**CD630_11560 (Transglutaminase-like domain-containing protein), Clostridioides difficile [Q18B20]**

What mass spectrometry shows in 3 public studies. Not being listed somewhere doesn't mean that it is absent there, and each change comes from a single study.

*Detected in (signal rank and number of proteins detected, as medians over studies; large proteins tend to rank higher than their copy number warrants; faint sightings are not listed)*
* cultured cells [rank 550 of 1300 (2 studies, 520 to 580)]
* cultured cells (Clostridioides difficile with Agathobacter rectalis) [rank 980 of 1700 (1 study)]

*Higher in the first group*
* co-culture with Agathobacter rectalis vs mono-culture, in Clostridioides difficile 630 grown anaerobically in mGAM medium: 2.3× (n=4)